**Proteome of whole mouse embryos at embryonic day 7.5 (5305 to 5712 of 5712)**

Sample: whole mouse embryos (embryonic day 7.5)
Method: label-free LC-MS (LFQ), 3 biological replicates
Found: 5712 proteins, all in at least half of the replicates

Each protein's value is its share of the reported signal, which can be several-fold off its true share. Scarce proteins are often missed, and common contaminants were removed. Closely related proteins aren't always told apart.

5305. Ripk1, Receptor-interacting serine/threonine-protein kinase 1 | 3.3 ppm
5306. Smim20, Small integral membrane protein 20 | 3.3 ppm
5307. S100g, Protein S100-G | 3.3 ppm
5308. Mettl14, N(6)-adenosine-methyltransferase non-catalytic subunit METTL14 | 3.3 ppm
5309. Plekha8, Pleckstrin homology domain-containing family A member 8 | 3.2 ppm
5310. Sapcd2, Suppressor APC domain-containing protein 2 | 3.2 ppm
5311. Ncaph2, Condensin-2 complex subunit H2 | 3.2 ppm
5312. Arl2bp, ADP-ribosylation factor-like protein 2-binding protein | 3.2 ppm
5313. Wwc2, Protein WWC2 | 3.2 ppm
5314. Bora, Protein aurora borealis | 3.2 ppm
5315. Gde1, Glycerophosphodiester phosphodiesterase 1 | 3.2 ppm
5316. Speg, Striated muscle-specific serine/threonine-protein kinase | 3.2 ppm
5317. Zbtb10, Zinc finger and BTB domain containing 10 | 3.2 ppm
5318. Tmem237, Transmembrane protein 237 | 3.2 ppm
5319. Alkbh8, tRNA (carboxymethyluridine(34)-5-O)-methyltransferase ALKBH8 | 3.2 ppm
5320. Smim12, Small integral membrane protein 12 | 3.2 ppm
5321. Coq5, 2-methoxy-6-polyprenyl-1,4-benzoquinol methylase, mitochondrial | 3.2 ppm
5322. Aph1a, Gamma-secretase subunit APH-1A | 3.2 ppm
5323. Med13, Mediator of RNA polymerase II transcription subunit 13 | 3.2 ppm
5324. Gstm2, Glutathione S-transferase Mu 2 | 3.2 ppm
5325. Irs2, Insulin receptor substrate 2 | 3.2 ppm
5326. Ntan1, Protein N-terminal asparagine amidohydrolase | 3.2 ppm
5327. Wdtc1, WD and tetratricopeptide repeats protein 1 | 3.2 ppm
5328. Odf2, Outer dense fiber protein 2 | 3.2 ppm
5329. rp9, Retinitis pigmentosa 9 protein homolog | 3.2 ppm
5330. Rhob, Rho-related GTP-binding protein RhoB | 3.2 ppm
5331. Bbx, HMG box transcription factor BBX | 3.2 ppm
5332. Sco1, Protein SCO1 homolog, mitochondrial | 3.2 ppm
5333. 2410002F23Rik, RIKEN cDNA 2410002F23 gene | 3.1 ppm
5334. Tnrc6b, Trinucleotide repeat-containing gene 6B protein | 3.1 ppm
5335. Slc27a4, Long-chain fatty acid transport protein 4 | 3.1 ppm
5336. Rbl1, Retinoblastoma-like protein 1 | 3.1 ppm
5337. Bpgm, Bisphosphoglycerate mutase | 3.1 ppm
5338. Rab25, Ras-related protein Rab-25 | 3.1 ppm
5339. Wdr90, WD repeat-containing protein 90 | 3.1 ppm
5340. Eri3, ERI1 exoribonuclease 3 | 3.1 ppm
5341. Fbxo42, F-box only protein 42 | 3.1 ppm
5342. Pla2g15, Lysosomal phospholipase A and acyltransferase | 3.1 ppm
5343. Naa38, N-alpha-acetyltransferase 38, NatC auxiliary subunit | 3.1 ppm
5344. Asap2, Arf-GAP with SH3 domain, ANK repeat and PH domain-containing protein 2 | 3.1 ppm
5345. Ctnnbip1, Beta-catenin-interacting protein 1 | 3.1 ppm
5346. Gap43, Neuromodulin | 3.1 ppm
5347. Gpr89, Golgi pH regulator | 3.1 ppm
5348. Slc25a51, Mitochondrial nicotinamide adenine dinucleotide transporter SLC25A51 | 3.1 ppm
5349. Spg7, Mitochondrial inner membrane m-AAA protease component paraplegin | 3.1 ppm
5350. Kmt5c, Histone-lysine N-methyltransferase KMT5C | 3.1 ppm
5351. Med10, Mediator of RNA polymerase II transcription subunit 10 | 3.1 ppm
5352. Sntb2, Beta-2-syntrophin | 3.1 ppm
5353. Tab2, TGF-beta-activated kinase 1 and MAP3K7-binding protein 2 | 3.1 ppm
5354. Slc25a25, Mitochondrial adenyl nucleotide antiporter SLC25A25 | 3.1 ppm
5355. Tanc1, Protein TANC1 | 3 ppm
5356. Itih1, Inter-alpha-trypsin inhibitor heavy chain H1 | 3 ppm
5357. Acsf2, Medium-chain acyl-CoA ligase ACSF2, mitochondrial | 3 ppm
5358. Crb2, Protein crumbs homolog 2 | 3 ppm
5359. Rbsn, Rabenosyn-5 | 3 ppm
5360. Cnep1r1, Nuclear envelope phosphatase-regulatory subunit 1 | 3 ppm
5361. Abcc5, ATP-binding cassette sub-family C member 5 | 3 ppm
5362. Egln1, Egl nine homolog 1 | 3 ppm
5363. Ska1, SKA complex subunit 1 | 3 ppm
5364. Cnot6, CCR4-NOT transcription complex subunit 6 | 3 ppm
5365. Usp37, Ubiquitin carboxyl-terminal hydrolase 37 | 3 ppm
5366. Trim2, Tripartite motif-containing protein 2 | 3 ppm
5367. Ptpmt1, Phosphatidylglycerophosphatase and protein-tyrosine phosphatase 1 | 3 ppm
5368. Ift20, Intraflagellar transport protein 20 homolog | 3 ppm
5369. Slc38a4, Sodium-coupled neutral amino acid transporter 4 | 3 ppm
5370. Cdh11, Cadherin-11 | 3 ppm
5371. C1galt1, Glycoprotein-N-acetylgalactosamine 3-beta-galactosyltransferase 1 | 3 ppm
5372. Fndc3b, Fibronectin type III domain-containing protein 3B | 3 ppm
5373. Mex3c, RNA-binding E3 ubiquitin-protein ligase MEX3C | 3 ppm
5374. Coa5, Cytochrome c oxidase assembly factor 5 | 3 ppm
5375. Pex10, Peroxisome biogenesis factor 10 | 3 ppm
5376. Med31, Mediator of RNA polymerase II transcription subunit 31 | 3 ppm
5377. Lrch1, Leucine-rich repeat and calponin homology domain-containing protein 1 | 3 ppm
5378. Polr3g, DNA-directed RNA polymerase III subunit RPC7 | 3 ppm
5379. Otulin, Ubiquitin thioesterase otulin | 2.9 ppm
5380. Acd, Adrenocortical dysplasia protein | 2.9 ppm
5381. Mpg, DNA-3-methyladenine glycosylase | 2.9 ppm
5382. Msl1, Male-specific lethal 1 homolog | 2.9 ppm
5383. Clcn2, Chloride channel protein 2 | 2.9 ppm
5384. Cers6, Ceramide synthase 6 | 2.9 ppm
5385. Tars3, Threonine--tRNA ligase 2, cytoplasmic | 2.9 ppm
5386. Hunk, Hormonally up-regulated neu tumor-associated kinase | 2.9 ppm
5387. Sox17, Transcription factor SOX-17 | 2.9 ppm
5388. Dot1l, Histone-lysine N-methyltransferase, H3 lysine-79 specific | 2.9 ppm
5389. Cep170b, Centrosomal protein of 170 kDa protein B | 2.9 ppm
5390. Fam83d, Protein FAM83D | 2.9 ppm
5391. Armcx1, Armadillo repeat-containing X-linked protein 1 | 2.9 ppm
5392. Taf1a, TATA box-binding protein-associated factor RNA polymerase I subunit A | 2.9 ppm
5393. Pgm2l1, Glucose 1,6-bisphosphate synthase | 2.9 ppm
5394. C2cd5, C2 domain-containing protein 5 | 2.9 ppm
5395. Tmco6, Transmembrane and coiled-coil domain-containing protein 6 | 2.9 ppm
5396. Anapc11, Anaphase-promoting complex subunit 11 | 2.9 ppm
5397. Ube2j1, Ubiquitin-conjugating enzyme E2 J1 | 2.8 ppm
5398. Galt, Galactose-1-phosphate uridylyltransferase | 2.8 ppm
5399. Ca3, Carbonic anhydrase 3 | 2.8 ppm
5400. Trpc4ap, Short transient receptor potential channel 4-associated protein | 2.8 ppm
5401. Med6, Mediator of RNA polymerase II transcription subunit 6 | 2.8 ppm
5402. Agl, Glycogen debranching enzyme | 2.8 ppm
5403. Alox15, Polyunsaturated fatty acid lipoxygenase ALOX15 | 2.8 ppm
5404. Dcp2, m7GpppN-mRNA hydrolase | 2.8 ppm
5405. Zfp646, Zinc finger protein 646 | 2.8 ppm
5406. Cenpv, Centromere protein V | 2.8 ppm
5407. Gstt3, Glutathione S-transferase theta-3 | 2.8 ppm
5408. Ripk2, Receptor-interacting serine/threonine-protein kinase 2 | 2.8 ppm
5409. Rogdi, Protein rogdi homolog | 2.8 ppm
5410. Slc20a2, Sodium-dependent phosphate transporter 2 | 2.8 ppm
5411. Mettl9, Protein-L-histidine N-pros-methyltransferase | 2.8 ppm
5412. Top3a, DNA topoisomerase 3-alpha | 2.7 ppm
5413. Ing3, Inhibitor of growth protein 3 | 2.7 ppm
5414. Arhgap18, Rho GTPase-activating protein 18 | 2.7 ppm
5415. Gpatch11, G patch domain-containing protein 11 | 2.7 ppm
5416. Zzz3, ZZ-type zinc finger-containing protein 3 | 2.7 ppm
5417. Wnt5a, Protein Wnt-5a | 2.7 ppm
5418. Specc1, Cytospin-B | 2.7 ppm
5419. Pex12, Peroxisome assembly protein 12 | 2.7 ppm
5420. Prr14l, Proline rich 14-like | 2.7 ppm
5421. Znf318, Zinc finger protein 318 | 2.7 ppm
5422. F8a1, 40-kDa huntingtin-associated protein | 2.7 ppm
5423. Morc4, MORC family CW-type zinc finger protein 4 | 2.7 ppm
5424. Timp3, Metalloproteinase inhibitor 3 | 2.7 ppm
5425. Ccdc117, Coiled-coil domain-containing protein 117 | 2.7 ppm
5426. Smyd2, N-lysine methyltransferase SMYD2 | 2.7 ppm
5427. Kctd10, BTB/POZ domain-containing adapter for CUL3-mediated RhoA degradation protein 3 | 2.7 ppm
5428. Elavl3, ELAV-like protein 3 | 2.7 ppm
5429. Znf511, Zinc finger protein 511 | 2.6 ppm
5430. Rab6b, Ras-related protein Rab-6B | 2.6 ppm
5431. Ttc38, Tetratricopeptide repeat protein 38 | 2.6 ppm
5432. Arfgap3, ADP-ribosylation factor GTPase-activating protein 3 | 2.6 ppm
5433. Slit3, Slit homolog 3 protein | 2.6 ppm
5434. Ptprg, Receptor-type tyrosine-protein phosphatase gamma | 2.6 ppm
5435. Fras1, Extracellular matrix organizing protein FRAS1 | 2.6 ppm
5436. Lrrc1, Leucine-rich repeat-containing protein 1 | 2.6 ppm
5437. Rmc1, Regulator of MON1-CCZ1 complex | 2.6 ppm
5438. Klhdc3, Kelch domain-containing protein 3 | 2.6 ppm
5439. Evx1, Homeobox even-skipped homolog protein 1 | 2.6 ppm
5440. Gtpbp6, Putative GTP-binding protein 6 | 2.6 ppm
5441. Slc44a1, Choline transporter-like protein 1 | 2.6 ppm
5442. Xrcc4, DNA repair protein XRCC4 | 2.6 ppm
5443. Znf148, Zinc finger protein 148 | 2.6 ppm
5444. Hapln1, Hyaluronan and proteoglycan link protein 1 | 2.6 ppm
5445. Tor1b, Torsin-1B | 2.6 ppm
5446. Id1, DNA-binding protein inhibitor ID-1 | 2.6 ppm
5447. Map2k5, Dual specificity mitogen-activated protein kinase kinase 5 | 2.6 ppm
5448. Tubgcp6, Gamma-tubulin complex component 6 | 2.6 ppm
5449. Tbc1d10a, TBC1 domain family member 10A | 2.6 ppm
5450. Fut8, Alpha-(1,6)-fucosyltransferase | 2.6 ppm
5451. Mical3, [F-actin]-monooxygenase MICAL3 | 2.6 ppm
5452. Pacs2, Phosphofurin acidic cluster sorting protein 2 | 2.6 ppm
5453. Hectd3, E3 ubiquitin-protein ligase HECTD3 | 2.6 ppm
5454. Efcab3, EF-hand calcium binding domain 3 | 2.6 ppm
5455. Gnai1, Guanine nucleotide-binding protein G(i) subunit alpha-1 | 2.6 ppm
5456. Cdc6, Cell division control protein 6 homolog | 2.6 ppm
5457. Arid4a, AT-rich interactive domain-containing protein 4A | 2.6 ppm
5458. Tet1, Methylcytosine dioxygenase TET1 | 2.6 ppm
5459. Nudt12, NAD-capped RNA hydrolase NUDT12 | 2.6 ppm
5460. Cfap418, Cilia- and flagella-associated protein 418 | 2.6 ppm
5461. Cdc42ep1, Cdc42 effector protein 1 | 2.5 ppm
5462. Hdhd3, Haloacid dehalogenase-like hydrolase domain-containing protein 3 | 2.5 ppm
5463. Nbr1, Next to BRCA1 gene 1 protein | 2.5 ppm
5464. Snx15, Sorting nexin-15 | 2.5 ppm
5465. Ccnc, Cyclin-C | 2.5 ppm
5466. Lefty1/Lefty2, Left-right determination factor 1 | 2.5 ppm
5467. Tppp3, Tubulin polymerization-promoting protein family member 3 | 2.5 ppm
5468. Cdipt, CDP-diacylglycerol--inositol 3-phosphatidyltransferase | 2.5 ppm
5469. Ccny, Cyclin-Y | 2.5 ppm
5470. Pigk, GPI-anchor transamidase | 2.5 ppm
5471. Pgs1, CDP-diacylglycerol--glycerol-3-phosphate 3-phosphatidyltransferase, mitochondrial | 2.5 ppm
5472. Rnf187, E3 ubiquitin-protein ligase RNF187 | 2.5 ppm
5473. Sephs2, Selenide, water dikinase 2 | 2.5 ppm
5474. Lmtk2, Serine/threonine-protein kinase LMTK2 | 2.5 ppm
5475. Vps13a, Intermembrane lipid transfer protein VPS13A | 2.5 ppm
5476. Robo1, Roundabout homolog 1 | 2.5 ppm
5477. Borcs5, BLOC-1-related complex subunit 5 | 2.5 ppm
5478. Fbln2, Fibulin-2 | 2.4 ppm
5479. Poc1a, POC1 centriolar protein homolog A | 2.4 ppm
5480. Jade1, Protein Jade-1 | 2.4 ppm
5481. Zscan26, Zinc finger and SCAN domain-containing protein 26 | 2.4 ppm
5482. Epdr1, Mammalian ependymin-related protein 1 | 2.4 ppm
5483. Gpn2, GPN-loop GTPase 2 | 2.4 ppm
5484. Daxx, Death domain-associated protein 6 | 2.4 ppm
5485. Tcea3, Transcription elongation factor A protein 3 | 2.4 ppm
5486. C4b, Complement C4-B | 2.4 ppm
5487. Rreb1, Ras-responsive element-binding protein 1 | 2.4 ppm
5488. Zfp930, Zinc finger protein 930 | 2.4 ppm
5489. Mrgbp, MRG/MORF4L-binding protein | 2.4 ppm
5490. Arb2a, Cotranscriptional regulator ARB2A | 2.4 ppm
5491. Gdap1l1, Ganglioside-induced differentiation-associated protein 1-like 1 | 2.4 ppm
5492. Fyco1, FYVE and coiled-coil domain-containing protein 1 | 2.4 ppm
5493. Trim3, Tripartite motif-containing protein 3 | 2.4 ppm
5494. Lamtor5, Ragulator complex protein LAMTOR5 | 2.4 ppm
5495. Pcdhgc3, Protocadherin gamma-C3 | 2.4 ppm
5496. Mettl5, rRNA N(6)-adenosine-methyltransferase METTL5 | 2.4 ppm
5497. Armh3, Armadillo-like helical domain-containing protein 3 | 2.4 ppm
5498. Ubox5, RING finger protein 37 | 2.4 ppm
5499. Garre1, Granule associated Rac and RHOG effector 1 | 2.4 ppm
5500. Rce1, CAAX prenyl protease 2 | 2.4 ppm
5501. Knl1, Outer kinetochore KNL1 complex subunit KNL1 | 2.4 ppm
5502. Hps6, BLOC-2 complex member HPS6 | 2.4 ppm
5503. Reck, Reversion-inducing cysteine-rich protein with Kazal motifs | 2.4 ppm
5504. Rabac1, Prenylated Rab acceptor protein 1 | 2.4 ppm
5505. Fabp7, Fatty acid-binding protein, brain | 2.3 ppm
5506. Sox2, SRY (sex determining region Y)-box 2 | 2.3 ppm
5507. Cenpo, Centromere protein O | 2.3 ppm
5508. Daam1, Disheveled-associated activator of morphogenesis 1 | 2.3 ppm
5509. Arhgef16, Rho guanine nucleotide exchange factor 16 | 2.3 ppm
5510. Sh3bgrl2, SH3 domain-binding glutamic acid-rich-like protein 2 | 2.3 ppm
5511. Ctdsp1, Carboxy-terminal domain RNA polymerase II polypeptide A small phosphatase 1 | 2.3 ppm
5512. Klf13, Krueppel-like factor 13 | 2.3 ppm
5513. Svbp, Small vasohibin-binding protein | 2.3 ppm
5514. Polr3h, DNA-directed RNA polymerase III subunit RPC8 | 2.3 ppm
5515. Nucb2, Nucleobindin-2 | 2.3 ppm
5516. Kifap3, Kinesin-associated protein 3 | 2.3 ppm
5517. Zbtb11, Zinc finger and BTB domain-containing protein 11 | 2.3 ppm
5518. Rb1cc1, RB1-inducible coiled-coil protein 1 | 2.3 ppm
5519. Prkd3, Serine/threonine-protein kinase D3 | 2.3 ppm
5520. Abhd6, Monoacylglycerol lipase ABHD6 | 2.3 ppm
5521. Pip4k2a, Phosphatidylinositol 5-phosphate 4-kinase type-2 alpha | 2.3 ppm
5522. Slc9a3r2, Na(+)/H(+) exchange regulatory cofactor NHE-RF | 2.2 ppm
5523. Cluap1, Clusterin-associated protein 1 | 2.2 ppm
5524. Gon7, EKC/KEOPS complex subunit GON7 | 2.2 ppm
5525. Tdp2, Tyrosyl-DNA phosphodiesterase 2 | 2.2 ppm
5526. Agtrap, Type-1 angiotensin II receptor-associated protein | 2.2 ppm
5527. B3glct, Beta-1,3-glucosyltransferase | 2.2 ppm
5528. Arl5b, ADP-ribosylation factor-like protein 5B | 2.2 ppm
5529. Taf1c, TATA box-binding protein-associated factor RNA polymerase I subunit C | 2.2 ppm
5530. Map4k4, Mitogen-activated protein kinase kinase kinase kinase 4 | 2.2 ppm
5531. Ppp1r18, Phostensin | 2.2 ppm
5532. Dip2c, Dip2c protein | 2.2 ppm
5533. Apbb1, Amyloid beta precursor protein binding family B member 1 | 2.2 ppm
5534. Ap5z1, AP-5 complex subunit zeta-1 | 2.2 ppm
5535. Mid1ip1, Mid1-interacting protein 1 | 2.2 ppm
5536. Rnpc3, RNA-binding region-containing protein 3 | 2.2 ppm
5537. Six4, Homeobox protein SIX4 | 2.2 ppm
5538. Sike1, Suppressor of IKBKE 1 | 2.2 ppm
5539. 5031439G07Rik, Uncharacterized protein KIAA0930 homolog | 2.2 ppm
5540. Itfg2, KICSTOR complex protein ITFG2 | 2.2 ppm
5541. Il17rd, Interleukin-17 receptor D | 2.2 ppm
5542. Bet1, BET1 homolog | 2.2 ppm
5543. Dalrd3, DALR anticodon-binding domain-containing protein 3 | 2.2 ppm
5544. Abhd14b, Putative protein-lysine deacylase ABHD14B | 2.2 ppm
5545. Ift25, Intraflagellar transport protein 25 homolog | 2.2 ppm
5546. Dcun1d4, DCN1-like protein 4 | 2.2 ppm
5547. Id3, DNA-binding protein inhibitor ID-3 | 2.1 ppm
5548. Ralgapa1, Ral GTPase-activating protein subunit alpha-1 | 2.1 ppm
5549. Hmbox1, Homeobox-containing protein 1 | 2.1 ppm
5550. Fbxo5, F-box only protein 5 | 2.1 ppm
5551. Fer, Tyrosine-protein kinase Fer | 2.1 ppm
5552. Zfp65, Zfp71-rs1 protein | 2.1 ppm
5553. Tpgs1, Tubulin polyglutamylase complex subunit 1 | 2.1 ppm
5554. Hsdl2, Hydroxysteroid dehydrogenase-like protein 2 | 2.1 ppm
5555. Septin3, Neuronal-specific septin-3 | 2.1 ppm
5556. Ngrn, Neugrin | 2.1 ppm
5557. Usp33, Ubiquitin carboxyl-terminal hydrolase 33 | 2.1 ppm
5558. Stk10, Serine/threonine-protein kinase 10 | 2.1 ppm
5559. Tbx6, T-box transcription factor TBX6 | 2.1 ppm
5560. Zfyve21, Zinc finger FYVE domain-containing protein 21 | 2.1 ppm
5561. Ston2, Stonin-2 | 2.1 ppm
5562. Tbcel, Tubulin-specific chaperone cofactor E-like protein | 2.1 ppm
5563. Lclat1, Lysocardiolipin acyltransferase 1 | 2 ppm
5564. Hmgcr, 3-hydroxy-3-methylglutaryl-coenzyme A reductase | 2 ppm
5565. Hps5, BLOC-2 complex member HPS5 | 2 ppm
5566. Pex7, Peroxisomal targeting signal 2 receptor | 2 ppm
5567. Kiaa2013, Uncharacterized protein KIAA2013 | 2 ppm
5568. Srd5a3, Polyprenal reductase | 2 ppm
5569. Kif1c, Kinesin-like protein | 2 ppm
5570. Plscr3, Phospholipid scramblase 3 | 2 ppm
5571. Dennd2b, DENN domain-containing protein 2B | 2 ppm
5572. Lztr1, Leucine-zipper-like transcriptional regulator 1 | 2 ppm
5573. Tead1, Transcriptional enhancer factor TEF-1 | 2 ppm
5574. Trim35, E3 ubiquitin-protein ligase TRIM35 | 2 ppm
5575. Rab22a, Ras-related protein Rab-22A | 2 ppm
5576. Pcif1, mRNA (2'-O-methyladenosine-N(6)-)-methyltransferase | 2 ppm
5577. Ighv7-1, Ig heavy chain V region M511 | 2 ppm
5578. Lysmd2, LysM and putative peptidoglycan-binding domain-containing protein 2 | 2 ppm
5579. Mybpc3, Myosin-binding protein C, cardiac-type | 2 ppm
5580. Kdm4b, Lysine-specific demethylase 4B | 2 ppm
5581. Afg2b, AAA+ ATPase domain-containing protein | 2 ppm
5582. Ppp1r13l, RelA-associated inhibitor | 1.9 ppm
5583. Marchf6, E3 ubiquitin-protein ligase MARCHF6 | 1.9 ppm
5584. Mto1, 5-taurinomethyluridine-[tRNA] synthase subunit MTO1, mitochondrial | 1.9 ppm
5585. Q5XFY8, Ig-like domain-containing protein | 1.9 ppm
5586. Lratd2, LRAT domain containing 1 | 1.9 ppm
5587. Trmt44, Probable tRNA (uracil-O(2)-)-methyltransferase | 1.9 ppm
5588. Asb4, Ankyrin repeat and SOCS box protein 4 | 1.9 ppm
5589. Zcchc4, rRNA N(6)-adenosine-methyltransferase ZCCHC4 | 1.9 ppm
5590. Pi4k2b, Phosphatidylinositol 4-kinase type 2-beta | 1.9 ppm
5591. Bap1, Ubiquitin carboxyl-terminal hydrolase BAP1 | 1.9 ppm
5592. Pklr, Pyruvate kinase PKLR | 1.9 ppm
5593. Ap3s2, AP-3 complex subunit sigma-2 | 1.9 ppm
5594. Arl4c, ADP-ribosylation factor-like protein 4C | 1.9 ppm
5595. Wdr45, WD repeat domain phosphoinositide-interacting protein 4 | 1.9 ppm
5596. Fan1, Fanconi-associated nuclease 1 | 1.9 ppm
5597. Cdc7, Cell division cycle 7-related protein kinase | 1.9 ppm
5598. Tspan7, Tetraspanin-7 | 1.9 ppm
5599. Fibp, Acidic fibroblast growth factor intracellular-binding protein | 1.9 ppm
5600. Ndufaf5, Arginine-hydroxylase NDUFAF5, mitochondrial | 1.9 ppm
5601. Lrrc8a, Volume-regulated anion channel subunit LRRC8A | 1.9 ppm
5602. Tada3, Transcriptional adapter 3 | 1.9 ppm
5603. Gspt2, Eukaryotic peptide chain release factor GTP-binding subunit ERF3B | 1.8 ppm
5604. Hspa2, Heat shock-related 70 kDa protein 2 | 1.8 ppm
5605. Zfp809, Zinc finger protein 809 | 1.8 ppm
5606. Rap2b, Ras-related protein Rap-2b | 1.8 ppm
5607. Bltp3b, Bridge-like lipid transfer protein family member 3B | 1.8 ppm
5608. Slc43a2, Large neutral amino acids transporter small subunit 4 | 1.8 ppm
5609. Rab28, Ras-related protein Rab-28 | 1.8 ppm
5610. Sass6, Spindle assembly abnormal protein 6 homolog | 1.8 ppm
5611. Rassf2, Ras association domain-containing protein 2 | 1.8 ppm
5612. Smurf2, E3 ubiquitin-protein ligase SMURF2 | 1.8 ppm
5613. Sgo2a, Shugoshin 2A | 1.8 ppm
5614. Eme1, Structure-specific endonuclease subunit EME1 | 1.8 ppm
5615. Pla2g6, 85/88 kDa calcium-independent phospholipase A2 | 1.8 ppm
5616. Fam114a1, Protein Noxp20 | 1.8 ppm
5617. Gorab, RAB6-interacting golgin | 1.8 ppm
5618. Mapkap1, Target of rapamycin complex 2 subunit MAPKAP1 | 1.8 ppm
5619. Fam210a, Protein FAM210A | 1.8 ppm
5620. Hltf, Helicase-like transcription factor | 1.8 ppm
5621. Btrc, F-box/WD repeat-containing protein 1A | 1.8 ppm
5622. Bard1, BRCA1-associated RING domain protein 1 | 1.8 ppm
5623. Zrsr2, U2 small nuclear ribonucleoprotein auxiliary factor 35 kDa subunit-related protein 2 | 1.7 ppm
5624. Btbd9, BTB/POZ domain-containing protein 9 | 1.7 ppm
5625. Acad12, Acyl-Coenzyme A dehydrogenase family, member 12 | 1.7 ppm
5626. Gca, Grancalcin | 1.7 ppm
5627. Pycr1, Pyrroline-5-carboxylate reductase 1, mitochondrial | 1.7 ppm
5628. Armcx3, Armadillo repeat-containing X-linked protein 3 | 1.7 ppm
5629. Cyhr1, Cysteine and histidine-rich protein 1 | 1.7 ppm
5630. Donson, Protein downstream neighbor of Son | 1.7 ppm
5631. Siva1, Apoptosis regulatory protein Siva | 1.7 ppm
5632. Cry1, Cryptochrome-1 | 1.7 ppm
5633. Hspa12a, Heat shock 70 kDa protein 12A | 1.7 ppm
5634. Phkb, Phosphorylase b kinase regulatory subunit beta | 1.7 ppm
5635. Zmynd11, Zinc finger MYND domain-containing protein 11 | 1.7 ppm
5636. Oxnad1, Oxidoreductase NAD-binding domain-containing protein 1 | 1.7 ppm
5637. Zranb3, DNA annealing helicase and endonuclease ZRANB3 | 1.6 ppm
5638. Znf654, Zinc finger protein 654 | 1.6 ppm
5639. Exoc6b, Exocyst complex component 6B | 1.6 ppm
5640. Ccdc61, Centrosomal protein CCDC61 | 1.6 ppm
5641. Mrm2, rRNA methyltransferase 2, mitochondrial | 1.6 ppm
5642. Ulk1, Serine/threonine-protein kinase ULK1 | 1.6 ppm
5643. Fam98c, Family with sequence similarity 98, member C | 1.6 ppm
5644. Ugcg, Ceramide glucosyltransferase | 1.6 ppm
5645. Ambp, Protein AMBP | 1.6 ppm
5646. Ccdc8, Coiled-coil domain-containing protein 8 homolog | 1.6 ppm
5647. Bcor, BCL-6 corepressor | 1.6 ppm
5648. Rexo1, RNA exonuclease 1 homolog | 1.5 ppm
5649. Hdac10, Polyamine deacetylase HDAC10 | 1.5 ppm
5650. Slc49a4, Solute carrier family 49 member 4 | 1.5 ppm
5651. E2f5, Transcription factor E2F5 | 1.5 ppm
5652. Gbx2, Homeobox protein GBX-2 | 1.5 ppm
5653. Htra1, Serine protease HTRA1 | 1.5 ppm
5654. Nr2f6, Nuclear receptor subfamily 2 group F member 6 | 1.5 ppm
5655. Tent2, Poly(A) RNA polymerase GLD2 | 1.5 ppm
5656. Ccndbp1, Cyclin-D1-binding protein 1 | 1.5 ppm
5657. Tyw5, tRNA wybutosine-synthesizing protein 5 | 1.5 ppm
5658. Ppcdc, Phosphopantothenoylcysteine decarboxylase | 1.5 ppm
5659. Stard3nl, STARD3 N-terminal-like protein | 1.5 ppm
5660. Myo19, Unconventional myosin-XIX | 1.5 ppm
5661. Gprc5a, Retinoic acid-induced protein 3 | 1.5 ppm
5662. Ctdsp2, Carboxy-terminal domain RNA polymerase II polypeptide A small phosphatase 2 | 1.5 ppm
5663. Gzf1, GDNF-inducible zinc finger protein 1 | 1.4 ppm
5664. Gtpbp8, GTP-binding protein 8 | 1.4 ppm
5665. D17h6s53e, Uncharacterized protein C6orf47 homolog | 1.4 ppm
5666. Cdcp1, CUB domain-containing protein 1 | 1.4 ppm
5667. Nprl3, GATOR1 complex protein NPRL3 | 1.4 ppm
5668. Gramd1b, Protein Aster-B | 1.4 ppm
5669. St3gal5, Lactosylceramide alpha-2,3-sialyltransferase | 1.4 ppm
5670. Stim1, Stromal interaction molecule 1 | 1.4 ppm
5671. Adgra3, Adhesion G protein-coupled receptor A3 | 1.4 ppm
5672. Pacrgl, PACRG-like protein | 1.3 ppm
5673. Ankrd27, Ankyrin repeat domain-containing protein 27 | 1.3 ppm
5674. Tab3, TGF-beta-activated kinase 1 and MAP3K7-binding protein 3 | 1.3 ppm
5675. Mbd1, Methyl-CpG-binding domain protein 1 | 1.3 ppm
5676. Mb21d2, Nucleotidyltransferase MB21D2 | 1.3 ppm
5677. L3mbtl3, Lethal(3)malignant brain tumor-like protein 3 | 1.3 ppm
5678. Ubtd2, Ubiquitin domain-containing protein 2 | 1.3 ppm
5679. Gstcd, Glutathione S-transferase C-terminal domain-containing protein | 1.3 ppm
5680. Taok2, non-specific serine/threonine protein kinase | 1.3 ppm
5681. Alg1, Chitobiosyldiphosphodolichol beta-mannosyltransferase | 1.3 ppm
5682. Brip1, Fanconi anemia group J protein homolog | 1.2 ppm
5683. Grip1, Glutamate receptor-interacting protein 1 | 1.2 ppm
5684. Pars2, Probable proline--tRNA ligase, mitochondrial | 1.2 ppm
5685. Lcmt2, tRNA wybutosine-synthesizing protein 4 | 1.2 ppm
5686. Fabp1, Fatty acid-binding protein, liver | 1.2 ppm
5687. Chchd4, Mitochondrial intermembrane space import and assembly protein 40 | 1.2 ppm
5688. Atxn1l, Ataxin-1-like | 1.1 ppm
5689. Ubac1, Ubiquitin-associated domain-containing protein 1 | 1.1 ppm
5690. Espn, Espin | 1.1 ppm
5691. Rgs12, Regulator of G-protein signaling 12 | 1.1 ppm
5692. Arhgef11, Rho guanine nucleotide exchange factor 11 | 1.1 ppm
5693. Fig4, Polyphosphoinositide phosphatase | 1.1 ppm
5694. Slc25a17, Peroxisomal membrane protein PMP34 | 1.1 ppm
5695. Pigo, GPI ethanolamine phosphate transferase 3, catalytic subunit | 1.1 ppm
5696. Ano10, Anoctamin-10 | 1.1 ppm
5697. Ntn1, Netrin-1 | 1.1 ppm
5698. Sbf2, Myotubularin-related protein 13 | 1.1 ppm
5699. Acox3, Peroxisomal acyl-coenzyme A oxidase 3 | 1.1 ppm
5700. Fuca1, Tissue alpha-L-fucosidase | 1 ppm
5701. Usp32, Ubiquitin carboxyl-terminal hydrolase 32 | 0.99 ppm
5702. Wfs1, Wolframin | 0.98 ppm
5703. Tcirg1, V-type proton ATPase subunit a | 0.98 ppm
5704. Naglu, Alpha-N-acetylglucosaminidase | 0.96 ppm
5705. Dcbld2, Discoidin, CUB and LCCL domain-containing protein 2 | 0.95 ppm
5706. Dnd1, Dead end protein homolog 1 | 0.93 ppm
5707. Tfcp2, Alpha-globin transcription factor CP2 | 0.87 ppm
5708. Lrrc19, Leucine-rich repeat-containing protein 19 | 0.81 ppm
5709. Sh3rf1, E3 ubiquitin-protein ligase SH3RF1 | 0.79 ppm
5710. Plekhg5, Pleckstrin homology domain-containing family G member 5 | 0.77 ppm
5711. Apbb2, Amyloid beta precursor protein binding family B member 2 | 0.76 ppm
5712. Nphp3, Nephrocystin-3 | 0.69 ppm